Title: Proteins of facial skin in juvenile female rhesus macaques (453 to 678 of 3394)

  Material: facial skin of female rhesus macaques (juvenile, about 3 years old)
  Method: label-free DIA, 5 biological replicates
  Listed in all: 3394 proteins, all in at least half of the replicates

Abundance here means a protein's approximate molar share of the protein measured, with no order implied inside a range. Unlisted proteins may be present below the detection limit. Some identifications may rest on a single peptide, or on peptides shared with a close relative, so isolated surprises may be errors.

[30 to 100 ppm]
  A0A0H4LDU5 – Immunglobulin light chain variable region
  A0A1D5Q082
  A0A1D5Q0B2
  A0A1D5Q0T7
  A0A1D5Q1B7
  A0A1D5Q3A7
  A0A1D5Q3A9
  A0A1D5Q490
  A0A1D5Q4K0
  A0A1D5Q507
  A0A1D5Q686
  A0A1D5Q6M9
  A0A1D5Q8Y9
  A0A1D5Q9I3
  A0A1D5Q9I5
  A0A1D5Q9L1
  A0A1D5Q9Z0
  A0A1D5QA62
  A0A1D5QAK7
  A0A1D5QD84
  A0A1D5QDQ9
  A0A1D5QEI2
  A0A1D5QF56
  A0A1D5QFC8
  A0A1D5QFN7
  A0A1D5QGB4
  A0A1D5QKD0
  A0A1D5QL29
  A0A1D5QMG1
  A0A1D5QNL2
  A0A1D5QRL3
  A0A1D5QT60
  A0A1D5QU02
  A0A1D5QW22
  A0A1D5QWN7
  A0A1D5QWZ3
  A0A1D5QZ72
  A0A1D5QZ96
  A0A1D5R005
  A0A1D5R3V0
  A0A1D5R4U5
  A0A1D5REY6
  ACTN4 – Actinin alpha 4
  ACTR1A – Actin related protein 1A
  ADH5 – S-(hydroxymethyl)glutathione dehydrogenase
  AK2 – Adenylate kinase 2, mitochondrial
  AKR1B1 – aldose reductase
  ANXA11 – Annexin
  ANXA4 – Annexin
  APOBEC2 – mRNA(cytosine(6666)) deaminase
  ARF1 – ADP-ribosylation factor
  ARHGDIB – Rho GDP dissociation inhibitor beta
  ARPC3 – Actin-related protein 2/3 complex subunit 3
  BIN1 – Bridging integrator 1
  BLVRA – Biliverdin reductase A
  C10orf116 – Adipose specific 2
  C14H11orf91 – CD59 glycoprotein
  C4B – Complement C4-B preproprotein
  C4H6orf132 – Chromosome 4 C6orf132 homolog
  CA1 – Carbonic anhydrase
  CALD1 – Caldesmon 1
  CAPZB – F-actin-capping protein subunit beta
  CD44 – CD44 antigen
  CDA – Cytidine deaminase
  CDC42 – Cell division control protein 42 homolog
  CDH13 – Cadherin-13
  CDSN – Corneodesmosin
  CFH – Complement factor H
  CLIC1 – Chloride intracellular channel protein
  CLU – Clusterin
  CNDP1 – Cytosolic non-specific dipeptidase
  COMT – Catechol O-methyltransferase
  COX6C – Cytochrome c oxidase subunit 6C
  DDAH2 – DDAH family member 2, ADMA-independent
  DLST – Dihydrolipoyllysine-residue succinyltransferase component of 2-oxoglutarate dehydrogenase complex, mitochondrial
  DSC1 – Desmocollin 1
  DSG1 – Desmoglein 1
  EGK_01867 – Laminin subunit gamma-1
  EGK_03985 – Transmembrane protein 43
  EGK_04078 – Leukotriene A(4) hydrolase
  EGK_05014 – Low molecular weight phosphotyrosine protein phosphatase
  EGK_05707 – Ig-like domain-containing protein
  EGK_06286 – Protein FAM180B
  EGK_06888 – Heat shock protein beta-2
  EGK_07457 – UV excision repair protein RAD23
  EGK_08676 – Keratin-associated protein 3.1
  EGK_08709 – Keratin, type I cytoskeletal 17
  EGK_08894 – Beta-2-glycoprotein 1
  EGK_08966 – ATP synthase peripheral stalk subunit d, mitochondrial
  EGK_10043 – small monomeric GTPase
  EGK_10517 – Cytochrome c oxidase subunit 7A1, mitochondrial
  EGK_12465 – Periplakin
  EGK_13188 – Protein KNP-I
  EGK_14422 – Tubulin beta chain
  EGK_14701 – RNA helicase
  EGK_14778 – Small ribosomal subunit protein uS13
  EGK_15956 – All-trans-retinol dehydrogenase [NAD(+)] ADH7
  EGK_17229 – Calnexin
  EGK_19645 – Glutamate dehydrogenase
  EGK_20388 – Sushi repeat-containing protein SRPX
  ELOA – Large ribosomal subunit protein uL5
  ESD – S-formylglutathione hydrolase
  ETFA – Electron transfer flavoprotein subunit alpha
  F1D882 – Anti-quaternary epitope monoclonal antibody heavy chain
  F6QAX2 – Tubulin beta chain
  F6REB2
  F6T0E0
  F6TSQ5
  F6VS17
  F6W0F3 – Large ribosomal subunit protein eL34
  F6WYP5
  F6XL94
  F6XR95
  F6Y4T3
  F6Y5F5
  F6YVQ2
  F7BC73 – 15-oxoprostaglandin 13-reductase
  F7EGP4
  F7F059
  F7FKY6
  F7G702
  F7HCD8
  FBL – Fibrillarin
  FMOD – Fibromodulin
  FN1 – Fibronectin
  FSCN1 – Fascin
  FUBP1 – Far upstream element-binding protein 1
  G7MRJ7
  G7MS41
  G7NCJ8
  GDI2 – Rab GDP dissociation inhibitor
  GLO1 – Lactoylglutathione lyase
  GNAI2 – Guanine nucleotide-binding protein G(i) subunit alpha-2
  GNB1 – Guanine nucleotide-binding protein G(I)/G(S)/G(T) subunit beta-1
  GNB2 – Guanine nucleotide-binding protein G(I)/G(S)/G(T) subunit beta-2
  GPX3 – Glutathione peroxidase
  GSTM4 – Glutathione S-transferase
  HARS2 – histidine--tRNA ligase
  HINT1 – Histidine triad nucleotide-binding protein 1
  HK1 – Hexokinase-2
  HNRNPM – Heterogeneous nuclear ribonucleoprotein M
  HSPCA – Heat shock 90kDa protein 1, alpha
  I2CUW4
  KLHL41 – Kelch-like protein 41
  KRT16 – Keratin 16
  KRT71 – Keratin 71
  KRT9 – Keratin 9
  LAMB2 – Laminin subunit beta-2
  LANCL1 – Glutathione S-transferase LANCL1
  LAP3 – Cytosol aminopeptidase
  LCP1 – Lymphocyte cytosolic protein 1
  LOC705178 – Cytochrome b-c1 complex subunit Rieske, mitochondrial
  LOC705939 – Keratin 33B
  LOC706087 – 40S ribosomal protein S12
  LOC714943 – Protein S100
  LORICRIN – Loricrin cornified envelope protein
  LRPPRC – Leucine-rich PPR motif-containing protein, mitochondrial
  LYZF1 – Lysozyme C
  MAL2 – Mal, T cell differentiation protein 2
  MYL9 – Myosin light chain 9
  MYOZ1 – Myozenin 1
  NACA – Nascent polypeptide associated complex subunit alpha
  NASP – Nuclear autoantigenic sperm protein
  NDUFA2 – NADH dehydrogenase [ubiquinone] 1 alpha subcomplex subunit 2
  NDUFA4 – Cytochrome c oxidase subunit NDUFA4
  NDUFA9 – NADH dehydrogenase [ubiquinone] 1 alpha subcomplex subunit 9, mitochondrial
  NID1 – Nidogen-1
  NME3 – Nucleoside diphosphate kinase
  P4HB – Protein disulfide-isomerase
  PCMT1 – Protein-L-isoaspartate O-methyltransferase
  PDLIM1 – PDZ and LIM domain 1
  PDLIM5 – PDZ and LIM domain 5
  PGD – 6-phosphogluconate dehydrogenase, decarboxylating
  PLS3 – Plastin-3
  PPIF – Peptidyl-prolyl cis-trans isomerase
  PPM1J – Protein phosphatase, Mg2+/Mn2+ dependent 1J
  PPP2CB – Serine/threonine-protein phosphatase
  PRPH – Vimentin
  PRX – Periaxin
  PSMA4 – Proteasome subunit alpha type
  PSMA7 – Proteasome subunit alpha type
  PSMB4 – Proteasome subunit beta
  Q9TS71 – CALRETICULIN=RUBELLA virus RNA binding protein
  QDPR – Dihydropteridine reductase
  RAB1B – small monomeric GTPase
  RAB7A – Ras-related protein Rab-7a
  RBM15 – RNA-binding protein 15
  RPL23 – Large ribosomal subunit protein uL14
  RPL27 – 60S ribosomal protein L27
  RPL3 – 60S ribosomal protein L3
  RPL38 – Large ribosomal subunit protein eL38
  RPL4 – Large ribosomal subunit protein uL4
  RPL7A – 60S ribosomal protein L7a
  RPS19 – Small ribosomal subunit protein eS19
  S100A2 – Protein S100
  S100A8 – Protein S100
  SDHA – Succinate dehydrogenase [ubiquinone] flavoprotein subunit, mitochondrial
  SDHB – Succinate dehydrogenase [ubiquinone] iron-sulfur subunit, mitochondrial
  SERPING1 – Plasma protease C1 inhibitor
  SERPINH1 – Serpin H1
  SF3B6 – Splicing factor 3B subunit 6
  SFXN3 – Sidoreflexin
  SKIC2 – Superkiller complex protein 2
  SNRPD3 – Small nuclear ribonucleoprotein Sm D3
  SRI – Sorcin
  SRSF1 – Serine/arginine-rich splicing factor 1
  SRSF7 – Serine and arginine rich splicing factor 7
  SSR1 – Translocon-associated protein subunit alpha
  ST13 – ST13 Hsp70 interacting protein
  SUCLG1 – Succinate--CoA ligase [ADP/GDP-forming] subunit alpha, mitochondrial
  TCP1 – T-complex protein 1 subunit alpha
  TF – Serotransferrin
  THBS4 – Thrombospondin-4
  TLN1 – Talin 1
  TMEM198 – Transmembrane protein 198
  TPM1 – Tropomyosin 1
  TPT1 – Translationally-controlled tumor protein
  TRIM28 – Transcription intermediary factor 1-beta
  TRIM72 – RNA-binding protein FUS
  TTN – Titin
  TUBA1B – Tubulin alpha chain
  TUFM – Elongation factor Tu
  UBA2 – SUMO-activating enzyme subunit 2
  UCHL1 – Ubiquitin carboxyl-terminal hydrolase
  VPS26A – VPS26, retromer complex component A
  XRCC6 – X-ray repair cross-complementing protein 6